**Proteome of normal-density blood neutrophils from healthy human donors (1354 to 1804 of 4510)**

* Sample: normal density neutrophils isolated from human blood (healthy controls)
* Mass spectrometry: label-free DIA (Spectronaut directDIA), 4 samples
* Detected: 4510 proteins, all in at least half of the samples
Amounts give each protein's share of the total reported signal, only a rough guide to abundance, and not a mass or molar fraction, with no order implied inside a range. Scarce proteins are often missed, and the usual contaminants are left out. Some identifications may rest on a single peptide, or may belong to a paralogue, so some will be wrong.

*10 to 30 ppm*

| Gene name | Description |
| --- | --- |
| AARS1 | Alanine--tRNA ligase, cytoplasmic |
| ABHD14B | Putative protein-lysine deacylase ABHD14B |
| ABHD16A | Phosphatidylserine lipase ABHD16A |
| ACAT2 | Acetyl-CoA acetyltransferase, cytosolic |
| ACP1 | Low molecular weight phosphotyrosine protein phosphatase |
| ACSL3 | Fatty acid CoA ligase Acsl3 |
| ACSL4 | Long-chain-fatty-acid--CoA ligase 4 |
| ACTL6A | Actin-like protein 6A |
| ADA2 | Adenosine deaminase 2 |
| ADRM1 | Proteasomal ubiquitin receptor ADRM1 |
| AGA | N(4)-(beta-N-acetylglucosaminyl)-L-asparaginase |
| AGO1 | Protein argonaute-1 |
| AHCYL1 | S-adenosylhomocysteine hydrolase-like protein 1 |
| AHSA1 | Activator of 90 kDa heat shock protein ATPase homolog 1 |
| AIMP1 | Aminoacyl tRNA synthase complex-interacting multifunctional protein 1 |
| AK3 | GTP:AMP phosphotransferase AK3, mitochondrial |
| AKAP13 | A-kinase anchor protein 13 |
| ALPL | Alkaline phosphatase, tissue-nonspecific isozyme |
| ANKRD22 | Ankyrin repeat domain-containing protein 22 |
| ANO10 | Anoctamin-10 |
| AP1G2 | AP-1 complex subunit gamma-like 2 |
| AP1S2 | AP-1 complex subunit sigma-2 |
| AP3M1 | AP-3 complex subunit mu-1 |
| APOA1 | Apolipoprotein A-I |
| ARFGEF1 | Brefeldin A-inhibited guanine nucleotide-exchange protein 1 |
| ARHGAP15 | Rho GTPase-activating protein 15 |
| ARSB | Arylsulfatase B |
| ASH2L | Set1/Ash2 histone methyltransferase complex subunit ASH2 |
| ATP2B4 | Plasma membrane calcium-transporting ATPase 4 |
| ATP5ME | ATP synthase F(0) complex subunit e, mitochondrial |
| ATP5MF | ATP synthase F(0) complex subunit f, mitochondrial |
| ATP6V0C | V-type proton ATPase 16 kDa proteolipid subunit c |
| BACC1 | BPTF-associated chromatin complex component 1 |
| BCL2L13 | Bcl-2-like protein 13 |
| BDH1 | D-beta-hydroxybutyrate dehydrogenase, mitochondrial |
| BDH2 | Dehydrogenase/reductase SDR family member 6 |
| BLMH | Bleomycin hydrolase |
| BPNT1 | 3'(2'),5'-bisphosphate nucleotidase 1 |
| BRD4 | Bromodomain-containing protein 4 |
| BRI3BP | BRI3-binding protein |
| BROX | BRO1 domain-containing protein BROX |
| BTK | Tyrosine-protein kinase BTK |
| BUB3 | Mitotic checkpoint protein BUB3 |
| CARD9 | Caspase recruitment domain-containing protein 9 |
| CARS1 | Cysteine--tRNA ligase, cytoplasmic |
| CASP3 | Caspase-3 |
| CASP4 | Caspase-4 |
| CASP8 | Caspase-8 |
| CBFB | Core-binding factor subunit beta |
| CD14 | Monocyte differentiation antigen CD14 |
| CD200R1 | Cell surface glycoprotein CD200 receptor 1 |
| CD300A | CMRF35-like molecule 8 |
| CD55 | Complement decay-accelerating factor |
| CDK5 | Cyclin-dependent kinase 5 |
| CERT1 | Ceramide transfer protein |
| CHD4 | Chromodomain-helicase-DNA-binding protein 4 |
| CLIP2 | CAP-Gly domain-containing linker protein 2 |
| CLTB | Clathrin light chain B |
| CMPK1 | UMP-CMP kinase |
| CNPY2 | Protein canopy homolog 2 |
| CNPY3 | Protein canopy homolog 3 |
| COASY | Bifunctional coenzyme A synthase |
| COPE | Coatomer subunit epsilon |
| COPS2 | COP9 signalosome complex subunit 2 |
| COPS3 | COP9 signalosome complex subunit 3 |
| CPSF6 | Cleavage and polyadenylation specificity factor subunit 6 |
| CPT1A | Carnitine O-palmitoyltransferase 1, liver isoform |
| CREG1 | Protein CREG1 |
| CSNK1G3 | Casein kinase I isoform gamma-3 |
| CSNK2A1 | Casein kinase II subunit alpha |
| CSRP1 | Cysteine and glycine-rich protein 1 |
| CTPS1 | CTP synthase 1 |
| CTSH | Pro-cathepsin H |
| CUL2 | Cullin-2 |
| CUL4B | Cullin-4B |
| CYB5R1 | NADH-cytochrome b5 reductase 1 |
| CYCS | Cytochrome c |
| CYSTM1 | Cysteine-rich and transmembrane domain-containing protein 1 |
| CYTH1 | Cytohesin-1 |
| DBI | Acyl-CoA-binding protein |
| DCTN4 | Dynactin subunit 4 |
| DCXR | L-xylulose reductase |
| DDX19B | ATP-dependent RNA helicase DDX19B |
| DDX42 | ATP-dependent RNA helicase DDX42 |
| DDX5 | Probable ATP-dependent RNA helicase DDX5 |
| DENND3 | DENN domain-containing protein 3 |
| DENR | Density-regulated protein |
| DERA | Deoxyribose-phosphate aldolase |
| DHCR7 | 7-dehydrocholesterol reductase |
| DIAPH2 | Protein diaphanous homolog 2 |
| DIP2B | Disco-interacting protein 2 homolog B |
| DKC1 | H/ACA ribonucleoprotein complex subunit DKC1 |
| DLST | Dihydrolipoyllysine-residue succinyltransferase component of 2-oxoglutarate dehydrogenase complex, mitochondrial |
| DNAJA1 | DnaJ homolog subfamily A member 1 |
| DNAJB1 | DnaJ homolog subfamily B member 1 |
| DNAJC3 | DnaJ homolog subfamily C member 3 |
| DNAJC8 | DnaJ homolog subfamily C member 8 |
| DNAJC9 | DnaJ homolog subfamily C member 9 |
| DOK1 | Docking protein 1 |
| DOP1B | Protein DOP1B |
| DPYD | Dihydropyrimidine dehydrogenase [NADP(+)] |
| DTYMK | Thymidylate kinase |
| DYNC1I2 | Cytoplasmic dynein 1 intermediate chain 2 |
| ECHS1 | Enoyl-CoA hydratase, mitochondrial |
| ECPAS | Proteasome adapter and scaffold protein ECM29 |
| EDF1 | Endothelial differentiation-related factor 1 |
| EIF2S2 | Eukaryotic translation initiation factor 2 subunit 2 |
| EIF3D | Eukaryotic translation initiation factor 3 subunit D |
| EIF3E | Eukaryotic translation initiation factor 3 subunit E |
| EIF3F | Eukaryotic translation initiation factor 3 subunit F |
| EIF3H | Eukaryotic translation initiation factor 3 subunit H |
| EIF3I | Eukaryotic translation initiation factor 3 subunit I |
| EIF4B | Eukaryotic translation initiation factor 4B |
| EIF4H | Eukaryotic translation initiation factor 4H |
| EIF5 | Eukaryotic translation initiation factor 5 |
| EIF6 | Eukaryotic translation initiation factor 6 |
| ELMO2 | Engulfment and cell motility protein 2 |
| EMD | Emerin |
| EME1 | Structure-specific endonuclease subunit EME1 |
| ENSA | Alpha-endosulfine |
| EPS15 | Epidermal growth factor receptor substrate 15 |
| EPS15L1 | Epidermal growth factor receptor substrate 15-like 1 |
| ERH | Enhancer of rudimentary homolog |
| ETF1 | Eukaryotic peptide chain release factor subunit 1 |
| EXOC4 | Exocyst complex component 4 |
| EXOC7 | Exocyst complex component 7 |
| FAM120A | Constitutive coactivator of PPAR-gamma-like protein 1 |
| FARSB | Phenylalanine--tRNA ligase beta subunit |
| FASN | Fatty acid synthase |
| FBP1 | Fructose-1,6-bisphosphatase 1 |
| FDPS | Farnesyl pyrophosphate synthase |
| FGD4 | FYVE, RhoGEF and PH domain-containing protein 4 |
| FGL2 | Fibroleukin |
| FHIT | Bis(5'-adenosyl)-triphosphatase |
| FKBP2 | Peptidyl-prolyl cis-trans isomerase FKBP2 |
| FKBP5 | Peptidyl-prolyl cis-trans isomerase FKBP5 |
| FKBP8 | Peptidyl-prolyl cis-trans isomerase FKBP8 |
| FTH1 | Ferritin heavy chain |
| GAA | Lysosomal alpha-glucosidase |
| GABARAP | Gamma-aminobutyric acid receptor-associated protein |
| GALK1 | Galactokinase |
| GAPVD1 | GTPase-activating protein and VPS9 domain-containing protein 1 |
| GATD3 | Glutamine amidotransferase-like class 1 domain-containing protein 3, mitochondrial |
| GCN1 | Stalled ribosome sensor GCN1 |
| GFPT1 | Glutamine--fructose-6-phosphate aminotransferase [isomerizing] 1 |
| GFUS | GDP-L-fucose synthase |
| GGCT | Gamma-glutamylcyclotransferase |
| GLA | Alpha-galactosidase A |
| GM2A | Ganglioside GM2 activator |
| GMFB | Glia maturation factor beta |
| GMPPA | Mannose-1-phosphate guanylyltransferase regulatory subunit alpha |
| GOLGA7 | Golgin subfamily A member 7 |
| GPS1 | COP9 signalosome complex subunit 1 |
| GRIPAP1 | GRIP1-associated protein 1 |
| GSDMD | Gasdermin-D |
| GSPT1 | Eukaryotic peptide chain release factor GTP-binding subunit ERF3A |
| GTPBP1 | GTP-binding protein 1 |
| GUK1 | Guanylate kinase |
| HADH | Hydroxyacyl-coenzyme A dehydrogenase, mitochondrial |
| HBB | Hemoglobin subunit beta |
| HDHD2 | Haloacid dehalogenase-like hydrolase domain-containing protein 2 |
| HEBP1 | Heme-binding protein 1 |
| HERC4 | Probable E3 ubiquitin-protein ligase HERC4 |
| HGS | Hepatocyte growth factor-regulated tyrosine kinase substrate |
| HIDE1 | Protein HIDE1 |
| HM13 | Signal peptide peptidase |
| HNRNPA0 | Heterogeneous nuclear ribonucleoprotein A0 |
| HNRNPLL | Heterogeneous nuclear ribonucleoprotein L-like |
| HSP90AA4P | Putative heat shock protein HSP 90-alpha A4 |
| HSPA6 | Heat shock 70 kDa protein 6 |
| HSPH1 | Heat shock protein 105 kDa |
| HTATIP2 | Protein HTATIP2 |
| IARS2 | Isoleucine--tRNA ligase, mitochondrial |
| IFIT1 | Antiviral innate immune response effector IFIT1 |
| IFITM2 | Interferon-induced transmembrane protein 2 |
| IGHA1 | Immunoglobulin heavy constant alpha 1 |
| IGKC | Immunoglobulin kappa constant |
| IL18 | Interleukin-18 |
| INTS1 | Integrator complex subunit 1 |
| IRAK3 | Interleukin-1 receptor-associated kinase 3 |
| ITSN2 | Intersectin-2 |
| JAML | Junctional adhesion molecule-like |
| JPT1 | Jupiter microtubule associated homolog 1 |
| KLC1 | Kinesin light chain 1 |
| KPNA4 | Importin subunit alpha-3 |
| LAMTOR2 | Ragulator complex protein LAMTOR2 |
| LANCL1 | Glutathione S-transferase LANCL1 |
| LCK | Tyrosine-protein kinase Lck |
| LILRA6 | Leukocyte immunoglobulin-like receptor subfamily A member 6 |
| LIMD2 | LIM domain-containing protein 2 |
| LNPEP | Leucyl-cystinyl aminopeptidase |
| LNPK | Endoplasmic reticulum junction formation protein lunapark |
| LPGAT1 | Acyl-CoA:lysophosphatidylglycerol acyltransferase 1 |
| LRRC25 | Leucine-rich repeat-containing protein 25 |
| LRRC47 | Leucine-rich repeat-containing protein 47 |
| LSM4 | U6 snRNA-associated Sm-like protein LSm4 |
| LSM6 | U6 snRNA-associated Sm-like protein LSm6 |
| LST1 | Leukocyte-specific transcript 1 protein |
| LUC7L2 | Putative RNA-binding protein Luc7-like 2 |
| LYPLA2 | Acyl-protein thioesterase 2 |
| MAGOHB | Protein mago nashi homolog 2 |
| MAT2B | Methionine adenosyltransferase 2 subunit beta |
| MBNL1 | Muscleblind-like protein 1 |
| MCTS1 | Malignant T-cell-amplified sequence 1 |
| MECP2 | Methyl-CpG-binding protein 2 |
| MEMO1 | Protein MEMO1 |
| MGLL | Monoglyceride lipase |
| MGST2 | Microsomal glutathione S-transferase 2 |
| MINDY1 | Ubiquitin carboxyl-terminal hydrolase MINDY-1 |
| MLKL | Mixed lineage kinase domain-like protein |
| MOSPD2 | Motile sperm domain-containing protein 2 |
| MPDU1 | Mannose-P-dolichol utilization defect 1 protein |
| MPST | 3-mercaptopyruvate sulfurtransferase |
| MTAP | S-methyl-5'-thioadenosine phosphorylase |
| MTCH2 | Mitochondrial carrier homolog 2 |
| MTPN | Myotrophin |
| MYO1E | Unconventional myosin-Ie |
| NAP1L1 | Nucleosome assembly protein 1-like 1 |
| NAP1L4 | Nucleosome assembly protein 1-like 4 |
| NDUFA4 | Cytochrome c oxidase subunit NDUFA4 |
| NDUFA9 | NADH dehydrogenase [ubiquinone] 1 alpha subcomplex subunit 9, mitochondrial |
| NDUFS1 | NADH-ubiquinone oxidoreductase 75 kDa subunit, mitochondrial |
| NEDD4 | E3 ubiquitin-protein ligase NEDD4 |
| NEDD8 | Ubiquitin-like protein NEDD8 |
| NEK7 | Serine/threonine-protein kinase Nek7 |
| NHSL2 | NHS-like protein 2 |
| NLRX1 | NLR family member X1 |
| NMT1 | Glycylpeptide N-tetradecanoyltransferase 1 |
| NOMO3/NOMO2 | BOS complex subunit NOMO3 |
| NOP58 | Nucleolar protein 58 |
| NRM | Nurim |
| NUCB1 | Nucleobindin-1 |
| NUCB2 | Nucleobindin-2 |
| NUCKS1 | Nuclear ubiquitous casein and cyclin-dependent kinase substrate 1 |
| NUDC | Nuclear migration protein nudC |
| NUDT5 | ADP-sugar pyrophosphatase |
| NUMB | Protein numb homolog |
| NUP155 | Nuclear pore complex protein Nup155 |
| NUP160 | Nuclear pore complex protein Nup160 |
| NUP50 | Nuclear pore complex protein Nup50 |
| NUP98 | Nuclear pore complex protein Nup98-Nup96 |
| NXF1 | Nuclear RNA export factor 1 |
| OAS3 | 2'-5'-oligoadenylate synthase 3 |
| OGA | Protein O-GlcNAcase |
| OGFR | Opioid growth factor receptor |
| OSBP | Oxysterol-binding protein 1 |
| OSCAR | Osteoclast-associated immunoglobulin-like receptor |
| P0DOX7 | Immunoglobulin kappa light chain |
| PABPN1 | Polyadenylate-binding protein 2 |
| PACS1 | Phosphofurin acidic cluster sorting protein 1 |
| PAG1 | Phosphoprotein associated with glycosphingolipid-enriched microdomains 1 |
| PARP10 | Protein mono-ADP-ribosyltransferase PARP10 |
| PCIF1 | mRNA (2'-O-methyladenosine-N(6)-)-methyltransferase |
| PCNA | Proliferating cell nuclear antigen |
| PCYT1A | Choline-phosphate cytidylyltransferase A |
| PDHA1 | Pyruvate dehydrogenase E1 component subunit alpha, somatic form, mitochondrial |
| PDHB | Pyruvate dehydrogenase E1 component subunit beta, mitochondrial |
| PDLIM5 | PDZ and LIM domain protein 5 |
| PDS5A | Sister chromatid cohesion protein PDS5 homolog A |
| PEAK3 | Protein PEAK3 |
| PFDN1 | Prefoldin subunit 1 |
| PGP | Glycerol-3-phosphate phosphatase |
| PGRMC1 | Membrane-associated progesterone receptor component 1 |
| PHKA2 | Phosphorylase b kinase regulatory subunit alpha, liver isoform |
| PHPT1 | 14 kDa phosphohistidine phosphatase |
| PIK3AP1 | Phosphoinositide 3-kinase adapter protein 1 |
| PIP4K2A | Phosphatidylinositol 5-phosphate 4-kinase type-2 alpha |
| PIP4P2 | Type 2 phosphatidylinositol 4,5-bisphosphate 4-phosphatase |
| PITPNB | Phosphatidylinositol transfer protein beta isoform |
| PLA2G4A | Cytosolic phospholipase A2 |
| PLAA | Phospholipase A-2-activating protein |
| PLD1 | Phospholipase D1 |
| POLR2A | DNA-directed RNA polymerase II subunit RPB1 |
| PPA2 | Inorganic pyrophosphatase 2, mitochondrial |
| PPCS | Phosphopantothenate--cysteine ligase |
| PPID | Peptidyl-prolyl cis-trans isomerase D |
| PPIP5K2 | Inositol hexakisphosphate and diphosphoinositol-pentakisphosphate kinase 2 |
| PPM1A | Protein phosphatase 1A |
| PPP1R3D | Protein phosphatase 1 regulatory subunit 3D |
| PPP3CB | Serine/threonine-protein phosphatase 2B catalytic subunit beta isoform |
| PPP6C | Serine/threonine-protein phosphatase 6 catalytic subunit |
| PRKAG1 | 5'-AMP-activated protein kinase subunit gamma-1 |
| PRPSAP2 | Phosphoribosyl pyrophosphate synthase-associated protein 2 |
| PSD4 | PH and SEC7 domain-containing protein 4 |
| PSIP1 | PC4 and SFRS1-interacting protein |
| PSMB10 | Proteasome subunit beta type-10 |
| PSMB7 | Proteasome subunit beta type-7 |
| PSMD14 | 26S proteasome non-ATPase regulatory subunit 14 |
| PSMD4 | 26S proteasome non-ATPase regulatory subunit 4 |
| PSMD7 | 26S proteasome non-ATPase regulatory subunit 7 |
| PTBP3 | Polypyrimidine tract-binding protein 3 |
| PTPN1 | Tyrosine-protein phosphatase non-receptor type 1 |
| PTPN7 | Tyrosine-protein phosphatase non-receptor type 7 |
| PTPRE | Receptor-type tyrosine-protein phosphatase epsilon |
| PUF60 | Poly(U)-binding-splicing factor PUF60 |
| RAB19 | Ras-related protein Rab-19 |
| RAB24 | Ras-related protein Rab-24 |
| RAB29 | Ras-related protein Rab-7L1 |
| RAB33B | Ras-related protein Rab-33B |
| RAB35 | Ras-related protein Rab-35 |
| RAB3GAP2 | Rab3 GTPase-activating protein non-catalytic subunit |
| RAB4B | Ras-related protein Rab-4B |
| RAB5A | Ras-related protein Rab-5A |
| RABL6 | Rab-like protein 6 |
| RAD50 | DNA repair protein RAD50 |
| RAP2B | Ras-related protein Rap-2b |
| RASA2 | Ras GTPase-activating protein 2 |
| RAVER1 | Ribonucleoprotein PTB-binding 1 |
| RBM25 | RNA-binding protein 25 |
| RBM39 | RNA-binding protein 39 |
| RCC1 | Regulator of chromosome condensation |
| REL | Proto-oncogene c-Rel |
| RELA | Transcription factor p65 |
| REP15 | Rab15 effector protein |
| RER1 | Protein RER1 |
| RFLNB | Refilin-B |
| RPE | Ribulose-phosphate 3-epimerase |
| RPL11 | Large ribosomal subunit protein uL5 |
| RPL13 | Large ribosomal subunit protein eL13 |
| RPL15 | Large ribosomal subunit protein eL15 |
| RPL17 | Large ribosomal subunit protein uL22 |
| RPL18 | Large ribosomal subunit protein eL18 |
| RPL18A | Large ribosomal subunit protein eL20 |
| RPL21 | Large ribosomal subunit protein eL21 |
| RPL23 | Large ribosomal subunit protein uL14 |
| RPL24 | Large ribosomal subunit protein eL24 |
| RPL27A | Large ribosomal subunit protein uL15 |
| RPL28 | Large ribosomal subunit protein eL28 |
| RPL29 | Large ribosomal subunit protein eL29 |
| RPL30 | Large ribosomal subunit protein eL30 |
| RPL35 | Large ribosomal subunit protein uL29 |
| RPL35A | Large ribosomal subunit protein eL33 |
| RPL9 | Large ribosomal subunit protein uL6 |
| RPS17 | Small ribosomal subunit protein eS17 |
| RPS21 | Small ribosomal subunit protein eS21 |
| RRBP1 | Ribosome-binding protein 1 |
| RTRAF | RNA transcription, translation and transport factor protein |
| SART3 | Spliceosome associated factor 3, U4/U6 recycling protein |
| SCFD1 | Sec1 family domain-containing protein 1 |
| SEC13 | Protein SEC13 homolog |
| SEC16A | Protein transport protein Sec16A |
| SEC24C | Protein transport protein Sec24C |
| SEC63 | Translocation protein SEC63 homolog |
| SELL | L-selectin |
| SEMA4A | Semaphorin-4A |
| SEPHS1 | Selenide, water dikinase 1 |
| SEPTIN2 | Septin-2 |
| SERBP1 | SERPINE1 mRNA-binding protein 1 |
| SF3A3 | Splicing factor 3A subunit 3 |
| SFXN1 | Sideroflexin-1 |
| SH3GL1 | Endophilin-A2 |
| SH3GLB1 | Endophilin-B1 |
| SH3GLB2 | Endophilin-B2 |
| SIGLEC9 | Sialic acid-binding Ig-like lectin 9 |
| SIRPB1 | Signal-regulatory protein beta-1 |
| SLC25A20 | Mitochondrial carnitine/acylcarnitine carrier protein |
| SLC27A2 | Long-chain fatty acid transport protein 2 |
| SLTM | SAFB-like transcription modulator |
| SMARCA2 | SWI/SNF-related matrix-associated actin-dependent regulator of chromatin subfamily A member 2 |
| SMC4 | Structural maintenance of chromosomes protein 4 |
| SMU1 | WD40 repeat-containing protein SMU1 |
| SNRPGP15/SNRPG | Putative small nuclear ribonucleoprotein G-like protein 15 |
| SNX18 | Sorting nexin-18 |
| SNX6 | Sorting nexin-6 |
| SON | Protein SON |
| SORD | Sorbitol dehydrogenase |
| SPCS3 | Signal peptidase complex subunit 3 |
| SPI1 | Transcription factor PU.1 |
| SRP68 | Signal recognition particle subunit SRP68 |
| SRPRA | Signal recognition particle receptor subunit alpha |
| SRPRB | Signal recognition particle receptor subunit beta |
| SRRM2 | Serine/arginine repetitive matrix protein 2 |
| SSBP1 | Single-stranded DNA-binding protein, mitochondrial |
| SSRP1 | FACT complex subunit SSRP1 |
| STAT6 | Signal transducer and activator of transcription 6 |
| STK38 | Serine/threonine-protein kinase 38 |
| STRIP1 | Striatin-interacting protein 1 |
| STT3A | Dolichyl-diphosphooligosaccharide--protein glycosyltransferase subunit STT3A |
| STX11 | Syntaxin-11 |
| STXBP3 | Syntaxin-binding protein 3 |
| SUCLG1 | Succinate--CoA ligase [ADP/GDP-forming] subunit alpha, mitochondrial |
| SUCLG2 | Succinate--CoA ligase [GDP-forming] subunit beta, mitochondrial |
| SUGT1 | Protein SGT1 homolog |
| SUMO1 | Small ubiquitin-related modifier 1 |
| SUPT16H | FACT complex subunit SPT16 |
| SWAP70 | Switch-associated protein 70 |
| SYNGR2 | Synaptogyrin-2 |
| TAOK3 | Serine/threonine-protein kinase TAO3 |
| TAP2 | Antigen peptide transporter 2 |
| TAPBPL | Tapasin-related protein |
| TARDBP | TAR DNA-binding protein 43 |
| TBC1D15 | TBC1 domain family member 15 |
| TBC1D5 | TBC1 domain family member 5 |
| TBCB | Tubulin-folding cofactor B |
| TBK1 | Serine/threonine-protein kinase TBK1 |
| TECR | Very-long-chain enoyl-CoA reductase |
| TGFB1 | Transforming growth factor beta-1 proprotein |
| TM9SF2 | Transmembrane 9 superfamily member 2 |
| TMA7 | Translation machinery-associated protein 7 |
| TMCO1 | Calcium load-activated calcium channel |
| TMED7 | Transmembrane emp24 domain-containing protein 7 |
| TMEM205 | Transmembrane protein 205 |
| TMOD4 | Tropomodulin-4 |
| TNFAIP2 | Tumor necrosis factor alpha-induced protein 2 |
| TNPO3 | Transportin-3 |
| TOP2A | DNA topoisomerase 2-alpha |
| TOR1A | Torsin-1A |
| TOR4A | Torsin-4A |
| TP53I11 | Tumor protein p53-inducible protein 11 |
| TPM4 | Tropomyosin alpha-4 chain |
| TRIM16 | Tripartite motif-containing protein 16 |
| TRIM28 | Transcription intermediary factor 1-beta |
| TSNAX | Translin-associated protein X |
| TST | Thiosulfate sulfurtransferase |
| TXNIP | Thioredoxin-interacting protein |
| UBA3 | NEDD8-activating enzyme E1 catalytic subunit |
| UBA5 | Ubiquitin-like modifier-activating enzyme 5 |
| UBE2D1 | Ubiquitin-conjugating enzyme E2 D1 |
| UBE2K | Ubiquitin-conjugating enzyme E2 K |
| UBE2M | NEDD8-conjugating enzyme Ubc12 |
| UBE2V2 | Ubiquitin-conjugating enzyme E2 variant 2 |
| UBLCP1 | Ubiquitin-like domain-containing CTD phosphatase 1 |
| UBQLN1 | Ubiquilin-1 |
| UBQLN2 | Ubiquilin-2 |
| UFC1 | Ubiquitin-fold modifier-conjugating enzyme 1 |
| UFD1 | Ubiquitin recognition factor in ER-associated degradation protein 1 |
| UFL1 | E3 UFM1-protein ligase 1 |
| UNC45A | Protein unc-45 homolog A |
| UQCRB | Cytochrome b-c1 complex subunit 7 |
| UQCRFS1 | Cytochrome b-c1 complex subunit Rieske, mitochondrial |
| USP9Y | Ubiquitin carboxyl-terminal hydrolase 9Y |
| VAV3 | Guanine nucleotide exchange factor VAV3 |
| VKORC1 | Vitamin K epoxide reductase complex subunit 1 |
| VPS16 | Vacuolar protein sorting-associated protein 16 homolog |
| VPS18 | Vacuolar protein sorting-associated protein 18 homolog |
| VPS26B | Vacuolar protein sorting-associated protein 26B |
| VPS35L | VPS35 endosomal protein-sorting factor-like |
| VTA1 | Vacuolar protein sorting-associated protein VTA1 homolog |
| WASHC2C | WASH complex subunit 2C |
| WASHC4 | WASH complex subunit 4 |
| WBP2 | WW domain-binding protein 2 |
| WDFY1 | WD repeat and FYVE domain-containing protein 1 |
| WDFY4 | WD repeat- and FYVE domain-containing protein 4 |
| WDR37 | WD repeat-containing protein 37 |
| XPO6 | Exportin-6 |
| XPO7 | Exportin-7 |
| XPOT | Exportin-T |
| XRN2 | 5'-3' exoribonuclease 2 |
| YKT6 | Synaptobrevin homolog YKT6 |
| ZC3HAV1 | Zinc finger CCCH-type antiviral protein 1 |
| ZNF512 | Zinc finger protein 512 |